**Proteome of unchallenged immortalized human gingival keratinocytes (HGEK-16) (rows 1–385 of 3084)**

HGEK-16 is an immortalized line of human gingival epithelial keratinocytes. Here the cells were grown overnight in defined serum-free keratinocyte medium and then cultured for a further day without bacteria. They serve as the baseline for experiments in which the cells were infected with the oral bacteria Aggregatibacter aphrophilus and Aggregatibacter actinomycetemcomitans.

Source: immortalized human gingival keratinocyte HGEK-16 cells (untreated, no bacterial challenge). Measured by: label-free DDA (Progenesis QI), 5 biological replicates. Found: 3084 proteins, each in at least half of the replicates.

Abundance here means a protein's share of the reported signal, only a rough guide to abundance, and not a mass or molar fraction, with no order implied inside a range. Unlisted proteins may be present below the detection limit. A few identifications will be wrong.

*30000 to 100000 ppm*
symbol	description
KRT14	Keratin, type I cytoskeletal 14
KRT17	Keratin, type I cytoskeletal 17
KRT5	Keratin, type II cytoskeletal 5

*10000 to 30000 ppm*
gene	name
ACTB/POTEI/POTEJ	Actin, cytoplasmic 1
ENO1	Alpha-enolase
HSPB1	Heat shock protein beta-1
TUBA1C	Tubulin alpha-1C chain
TUBB	Tubulin beta chain

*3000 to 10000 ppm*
gene name	protein name
ACTG1	Actin, cytoplasmic 2
ALDOA	Fructose-bisphosphate aldolase A
ANXA1	Annexin A1
ANXA2	Annexin A2
CALM1/CALM2/CALM3	Calmodulin-1
CALR	Calreticulin
CFL1	Cofilin-1
EEF1A1	Elongation factor 1-alpha 1
GAPDH	Glyceraldehyde-3-phosphate dehydrogenase
GSTP1	Glutathione S-transferase P
H1-2/H1-4	Histone H1.2
H2AC4/H2AC6/H2AC7/…	Histone H2A type 1-B/E
H2BC13	Histone H2B type 1-L
H2BC3/H2BC11/H2BC17/…	Histone H2B type 1-B
H4C1	Histone H4
HNRNPK	Heterogeneous nuclear ribonucleoprotein K
HSP90AA1	Heat shock protein HSP 90-alpha
HSP90AB1	Heat shock protein HSP 90-beta
HSPA5	Endoplasmic reticulum chaperone BiP
HSPA8	Heat shock cognate 71 kDa protein
HSPD1	60 kDa heat shock protein, mitochondrial
KRT16	Keratin, type I cytoskeletal 16
KRT6A	Keratin, type II cytoskeletal 6A
KRT7	Keratin, type II cytoskeletal 7
NPM1	Nucleophosmin
PDIA3	Protein disulfide-isomerase A3
PFN1	Profilin-1
PKM	Pyruvate kinase PKM
PPIA	Peptidyl-prolyl cis-trans isomerase A
RPLP2	Large ribosomal subunit protein P2
RPS27A	Ubiquitin-ribosomal protein eS31 fusion protein
S100A11	Protein S100-A11
S100A2	Protein S100-A2
S100A6	Protein S100-A6
SET	Protein SET
SFN	14-3-3 protein sigma
SLC3A2	Amino acid transporter heavy chain SLC3A2
TMSB10	Thymosin beta-10
TPI1	Triosephosphate isomerase
TPT1	Translationally-controlled tumor protein
TUBB4B	Tubulin beta-4B chain
TXN	Thioredoxin
YWHAZ	14-3-3 protein zeta/delta

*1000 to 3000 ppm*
gene	name
ACTN1	Alpha-actinin-1
ACTN4	Alpha-actinin-4
AHCY	Adenosylhomocysteinase
AHNAK	Neuroblast differentiation-associated protein AHNAK
ANXA5	Annexin A5
ARHGDIA	Rho GDP-dissociation inhibitor 1
ATP5F1A	ATP synthase F(1) complex subunit alpha, mitochondrial
ATP5F1B	ATP synthase F(1) complex subunit beta, mitochondrial
ATP5PD	ATP synthase peripheral stalk subunit d, mitochondrial
BASP1	Brain acid soluble protein 1
C1QBP	Complement component 1 Q subcomponent-binding protein, mitochondrial
CANX	Calnexin
CAPG	Macrophage-capping protein
CAPZA1	F-actin-capping protein subunit alpha-1
CLIC1	Chloride intracellular channel protein 1
CYB5B	Cytochrome b5 type B
DBI	Acyl-CoA-binding protein
DPYSL5	Dihydropyrimidinase-related protein 5
EEF1B2	Elongation factor 1-beta
EEF1D	Elongation factor 1-delta
EEF2	Elongation factor 2
EIF4A1	Eukaryotic initiation factor 4A-I
EIF5A	Eukaryotic translation initiation factor 5A-1
ERH	Enhancer of rudimentary homolog
EZR/CROCC	Ezrin
FABP5	Fatty acid-binding protein 5
FASN	Fatty acid synthase
FKBP1A	Peptidyl-prolyl cis-trans isomerase FKBP1A
FLNA	Filamin-A
FSCN1	Fascin
H1-5	Histone H1.5
H3-4/H3C1/H3C15/…	Histone H3.1t
HDGF	Hepatoma-derived growth factor
HMGB1	High mobility group protein B1
HNRNPA1	Heterogeneous nuclear ribonucleoprotein A1
HNRNPA2B1	Heterogeneous nuclear ribonucleoproteins A2/B1
HNRNPC	Heterogeneous nuclear ribonucleoproteins C1/C2
HNRNPD	Heterogeneous nuclear ribonucleoprotein D0
HNRNPF	Heterogeneous nuclear ribonucleoprotein F
HNRNPH1	Heterogeneous nuclear ribonucleoprotein H
HNRNPL	Heterogeneous nuclear ribonucleoprotein L
HNRNPU	Heterogeneous nuclear ribonucleoprotein U
HSP90B1	Endoplasmin
HSPA1A/HSPA1B	Heat shock 70 kDa protein 1A
HSPA9	Stress-70 protein, mitochondrial
HSPE1	10 kDa heat shock protein, mitochondrial
KRT1	Keratin, type II cytoskeletal 1
KRT10	Keratin, type I cytoskeletal 10
KRT18	Keratin, type I cytoskeletal 18
KRT19	Keratin, type I cytoskeletal 19
KRT2	Keratin, type II cytoskeletal 2 epidermal
KRT79	Keratin, type II cytoskeletal 79
KRT9	Keratin, type I cytoskeletal 9
LDHA	L-lactate dehydrogenase A chain
LDHB	L-lactate dehydrogenase B chain
LMNA	Prelamin-A/C
MDH2	Malate dehydrogenase, mitochondrial
MIF	Macrophage migration inhibitory factor
MYH9/MYH13	Myosin-9
MYL12A/MYL12B	Myosin regulatory light chain 12A
NACA	Nascent polypeptide-associated complex subunit alpha, muscle-specific form
NCL	Nucleolin
P4HB	Protein disulfide-isomerase
PA2G4	Proliferation-associated protein 2G4
PABPC1	Polyadenylate-binding protein 1
PARK7	Parkinson disease protein 7
PCNA	Proliferating cell nuclear antigen
PDIA6	Protein disulfide-isomerase A6
PDLIM1	PDZ and LIM domain protein 1
PEBP1	Phosphatidylethanolamine-binding protein 1
PGAM1	Phosphoglycerate mutase 1
PGK1	Phosphoglycerate kinase 1
PPIB	Peptidyl-prolyl cis-trans isomerase B
PRDX1	Peroxiredoxin-1
PRDX5	Peroxiredoxin-5, mitochondrial
PRDX6	Peroxiredoxin-6
PRKCSH	Glucosidase 2 subunit beta
PTMA	Prothymosin alpha
RAN	GTP-binding nuclear protein Ran
RPL12	Large ribosomal subunit protein uL11
RPL17	Large ribosomal subunit protein uL22
RPL19	Large ribosomal subunit protein eL19
RPL4	Large ribosomal subunit protein uL4
RPL7	Large ribosomal subunit protein uL30
RPLP0	Large ribosomal subunit protein uL10
RPLP1	Large ribosomal subunit protein P1
RPS2	Small ribosomal subunit protein uS5
RPS8	Small ribosomal subunit protein eS8
RPSA	Small ribosomal subunit protein uS2
S100A10	Protein S100-A10
S100A14	Protein S100-A14
S100A16	Protein S100-A16
S100A9	Protein S100-A9
SERPINB2	Plasminogen activator inhibitor 2
SERPINB5	Serpin B5
SERPINH1	Serpin H1
SH3BGRL3	SH3 domain-binding glutamic acid-rich-like protein 3
SLC25A5/SLC25A31	ADP/ATP translocase 2
SOD1	Superoxide dismutase [Cu-Zn]
SRSF1	Serine/arginine-rich splicing factor 1
STMN1	Stathmin
SUMO3/SUMO2	Small ubiquitin-related modifier 3
TAGLN2	Transgelin-2
TKT	Transketolase
TMSB4X	Thymosin beta-4
TPM3	Epididymis luminal protein 189
TRIM28	Transcription intermediary factor 1-beta
TUBA4A	Tubulin alpha-4A chain
TUBB6	Tubulin beta-6 chain
VCP	Transitional endoplasmic reticulum ATPase
YBX1/YBX2	Y-box-binding protein 1
YWHAB	14-3-3 protein beta/alpha
YWHAE	14-3-3 protein epsilon
YWHAG	14-3-3 protein gamma
YWHAH	14-3-3 protein eta
YWHAQ	14-3-3 protein theta

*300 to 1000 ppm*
symbol	name
ACTR1A	Alpha-centractin
AGTRAP	Type-1 angiotensin II receptor-associated protein
AHNAK2	Protein AHNAK2
ALDH1A3	Retinaldehyde dehydrogenase 3
ALDOC	Fructose-bisphosphate aldolase C
ALYREF	THO complex subunit 4
ANP32A	Acidic leucine-rich nuclear phosphoprotein 32 family member A
ANXA3	Annexin A3
APMAP	Adipocyte plasma membrane-associated protein
ARF1/ARF3	ADP-ribosylation factor 1
ATP1A1/ATP1A4	Sodium/potassium-transporting ATPase subunit alpha-1
ATP1B3	Sodium/potassium-transporting ATPase subunit beta-3
ATP2A2/ATP2A3	Sarcoplasmic/endoplasmic reticulum calcium ATPase 2
ATP5F1D	ATP synthase F(1) complex subunit delta, mitochondrial
B4DLN1	cDNA FLJ60124, highly similar to Mitochondrial dicarboxylate carrier
BSG	Basigin
CALML3	Calmodulin-like protein 3
CALU	Calumenin
CAP1	Adenylyl cyclase-associated protein 1
CAPNS1/CAPNS2	Calpain small subunit 1
CAPRIN1	Caprin-1
CARHSP1	Calcium-regulated heat-stable protein 1
CAV1	Caveolin-1
CAVIN1	Caveolae-associated protein 1
CBR1	Carbonyl reductase [NADPH] 1
CBX3	Chromobox protein homolog 3
CCT2	T-complex protein 1 subunit beta
CCT3	T-complex protein 1 subunit gamma
CCT4	T-complex protein 1 subunit delta
CCT6A	T-complex protein 1 subunit zeta
CCT7	T-complex protein 1 subunit eta
CCT8	T-complex protein 1 subunit theta
CDKN2A	Cyclin-dependent kinase inhibitor 2A
CKB	Creatine kinase B-type
CKMT1A	Creatine kinase U-type, mitochondrial
CLTB	Clathrin light chain B
CLTC	Clathrin heavy chain 1
CNDP2	Cytosolic non-specific dipeptidase
CNN2	Calponin-2
COL17A1	Collagen alpha-1(XVII) chain
COMT	Catechol O-methyltransferase
COX5A	Cytochrome c oxidase subunit 5A, mitochondrial
CS	Citrate synthase, mitochondrial
CSE1L	Exportin-2
CSTA	Cystatin-A
CSTB	Cystatin-B
CTNNA1	Catenin alpha-1
CTSB	Cathepsin B
CTSD	Cathepsin D
CTTN	Src substrate cortactin
DCTN2	Dynactin subunit 2
DDX39B	Spliceosome RNA helicase DDX39B
DDX3X/DDX4	ATP-dependent RNA helicase DDX3X
DHX9	ATP-dependent RNA helicase A
DSP	Desmoplakin
DSTN	Destrin
EEF1G	Elongation factor 1-gamma
EIF1	Eukaryotic translation initiation factor 1
EIF2S3	Eukaryotic translation initiation factor 2 subunit 3
EIF3B	Eukaryotic translation initiation factor 3 subunit B
EIF3J	Eukaryotic translation initiation factor 3 subunit J
EIF4H	Eukaryotic translation initiation factor 4H
EIF6	Eukaryotic translation initiation factor 6
EPPK1	Epiplakin
ERP29	Endoplasmic reticulum resident protein 29
ESD	S-formylglutathione hydrolase
FLNB	Filamin-B
FTH1	Ferritin heavy chain
FTL	Ferritin light chain
FUBP1	Far upstream element-binding protein 1
FUS	RNA-binding protein FUS
G3BP1	Ras GTPase-activating protein-binding protein 1
GDI2	Rab GDP dissociation inhibitor beta
GLO1	Lactoylglutathione lyase
GLUD1	Glutamate dehydrogenase 1, mitochondrial
GNB1	Guanine nucleotide-binding protein G(I)/G(S)/G(T) subunit beta-1
GPI	Glucose-6-phosphate isomerase
H2AZ2/H2AZ1	Histone H2A.V
H3-7	Histone H3-7
HADHB	Trifunctional enzyme subunit beta, mitochondrial
HINT1	Adenosine 5'-monophosphoramidase HINT1
HLA-A	HLA class I histocompatibility antigen, A alpha chain
HLA-B	HLA class I histocompatibility antigen, B alpha chain
HMGA1	High mobility group protein HMG-I/HMG-Y
HNRNPAB	Heterogeneous nuclear ribonucleoprotein A/B
HNRNPDL	Heterogeneous nuclear ribonucleoprotein D-like
HNRNPH3	Heterogeneous nuclear ribonucleoprotein H3
HNRNPM	Heterogeneous nuclear ribonucleoprotein M
HNRNPR	Heterogeneous nuclear ribonucleoprotein R
HSPA2	Heat shock-related 70 kDa protein 2
HSPA4	Heat shock 70 kDa protein 4
HYOU1	Hypoxia up-regulated protein 1
IFITM3	Interferon-induced transmembrane protein 3
ILF2	Interleukin enhancer-binding factor 2
ILF3	Interleukin enhancer-binding factor 3
IQGAP1/IQGAP2	Ras GTPase-activating-like protein IQGAP1
ITGA6	Integrin alpha-6
ITGB1	Integrin beta-1
ITGB4	Integrin beta-4
JPT1	Jupiter microtubule associated homolog 1
JPT2	Jupiter microtubule associated homolog 2
KHSRP	Far upstream element-binding protein 2
KPNB1	Importin subunit beta-1
KRT15	Keratin, type I cytoskeletal 15
KRT8	Keratin, type II cytoskeletal 8
LAMP1	Lysosome-associated membrane glycoprotein 1
LASP1	LIM and SH3 domain protein 1
LCP1	Plastin-2
LGALS1	Galectin-1
LGALS3	Galectin-3
LIMA1	LIM domain and actin-binding protein 1
LMNB1	Lamin-B1
MACROH2A1	Core histone macro-H2A.1
MAT2A	S-adenosylmethionine synthase isoform type-2
MATR3	Matrin-3
MDH1	Malate dehydrogenase, cytoplasmic
MSN	Moesin
MYL6	Myosin light polypeptide 6
NAP1L1	Nucleosome assembly protein 1-like 1
NAP1L4	Nucleosome assembly protein 1-like 4
NME1-NME2	Nucleoside diphosphate kinase
NSFL1C	NSFL1 cofactor p47
PAICS	Bifunctional phosphoribosylaminoimidazole carboxylase/phosphoribosylaminoimidazole succinocarboxamide synthetase
PCBP1	Poly(rC)-binding protein 1
PEDS1-UBE2V1	HCG2044781
PGD/PDE4DIP	6-phosphogluconate dehydrogenase, decarboxylating
PHB	Prohibitin
PHB2	Prohibitin-2
PLEC	Plectin
PLS3	Plastin-3
PPA1	Inorganic pyrophosphatase
PSMA5	Proteasome subunit alpha type-5
PSMA7	Proteasome subunit alpha type-7
PSMB1	Proteasome subunit beta type-1
PSME1	Proteasome activator complex subunit 1
PTBP1/PTBP2	Polypyrimidine tract-binding protein 1
PTGES3	Prostaglandin E synthase 3
RAB2A	Ras-related protein Rab-2A
RAB7A	Ras-related protein Rab-7a
RACK1	Small ribosomal subunit protein RACK1
RAD23B	UV excision repair protein RAD23 homolog B
RANBP1	Ran-specific GTPase-activating protein
RBBP4	Histone-binding protein RBBP4
RCN2	Reticulocalbin-2
RNH1	Ribonuclease inhibitor
RPL10A	Large ribosomal subunit protein uL1
RPL11	Large ribosomal subunit protein uL5
RPL13	Large ribosomal subunit protein eL13
RPL13A	Large ribosomal subunit protein uL13
RPL15	Large ribosomal subunit protein eL15
RPL18	Large ribosomal subunit protein eL18
RPL23	Large ribosomal subunit protein uL14
RPL23A	60S ribosomal protein L23a
RPL27	Large ribosomal subunit protein eL27
RPL27A	Large ribosomal subunit protein uL15
RPL3	Large ribosomal subunit protein uL3
RPL35	Large ribosomal subunit protein uL29
RPL38	Large ribosomal subunit protein eL38
RPL6	Large ribosomal subunit protein eL6
RPL7A	Large ribosomal subunit protein eL8
RPL8	Large ribosomal subunit protein uL2
RPL9	Large ribosomal subunit protein uL6
RPN1	Dolichyl-diphosphooligosaccharide--protein glycosyltransferase subunit 1
RPS10	Small ribosomal subunit protein eS10
RPS11/VILL	Small ribosomal subunit protein uS17
RPS12	Small ribosomal subunit protein eS12
RPS13	Small ribosomal subunit protein uS15
RPS14	Small ribosomal subunit protein uS11
RPS17	Small ribosomal subunit protein eS17
RPS18	Small ribosomal subunit protein uS13
RPS19	Small ribosomal subunit protein eS19
RPS20	Small ribosomal subunit protein uS10
RPS21	Small ribosomal subunit protein eS21
RPS24	Small ribosomal subunit protein eS24
RPS25	Small ribosomal subunit protein eS25
RPS26	Small ribosomal subunit protein eS26
RPS27	Small ribosomal subunit protein eS27
RPS28	Small ribosomal subunit protein eS28
RPS3	Small ribosomal subunit protein uS3
RPS4X	Small ribosomal subunit protein eS4, X isoform
RPS6	Small ribosomal subunit protein eS6
RPS7	Small ribosomal subunit protein eS7
RPS9	Small ribosomal subunit protein uS4
RTN4	Reticulon-4
S100A8	Protein S100-A8
SCD	Acyl-CoA desaturase
SDCBP	Syntenin-1
SFPQ	Splicing factor, proline- and glutamine-rich
SKP1	S-phase kinase-associated protein 1
SLC25A3	Phosphate carrier protein, mitochondrial
SLC7A5	Large neutral amino acids transporter small subunit 1
SOD2	Superoxide dismutase [Mn], mitochondrial
SRSF3	Serine/arginine-rich splicing factor 3
SRSF7	Serine/arginine-rich splicing factor 7
STIP1	Stress-induced-phosphoprotein 1
STOML2	Stomatin-like protein 2, mitochondrial
SUB1	Activated RNA polymerase II transcriptional coactivator p15
SYNCRIP	Heterogeneous nuclear ribonucleoprotein Q
TALDO1	Transaldolase
TCP1	T-complex protein 1 subunit alpha
TPD52L2	Tumor protein D54
TPM4	Tropomyosin alpha-4 chain
TUFM	Elongation factor Tu, mitochondrial
TXNDC17	Thioredoxin domain-containing protein 17
TXNDC5	Thioredoxin domain-containing protein 5
U2AF2	Splicing factor U2AF 65 kDa subunit
UBA1	Ubiquitin-like modifier-activating enzyme 1
UBE2L3	Ubiquitin-conjugating enzyme E2 L3
UBE2N	Ubiquitin-conjugating enzyme E2 N
UCHL3	Ubiquitin carboxyl-terminal hydrolase isozyme L3
VAPB	Vesicle-associated membrane protein-associated protein B/C
VCL	Vinculin
VDAC1	Non-selective voltage-gated ion channel VDAC1
VDAC2	Non-selective voltage-gated ion channel VDAC2
WDR1	WD repeat-containing protein 1
XRCC5	X-ray repair cross-complementing protein 5
XRCC6	X-ray repair cross-complementing protein 6
YBX3	Y-box-binding protein 3

The list is dominated by keratins 5 and 14, the typical intermediate-filament pair of basal stratified epithelium, together with keratin 17 and keratins 6A and 16, which mark proliferating or activated keratinocytes. S100 proteins (S100A2, S100A6, S100A11) and stratifin (14-3-3 sigma, an epithelial marker) also rank high.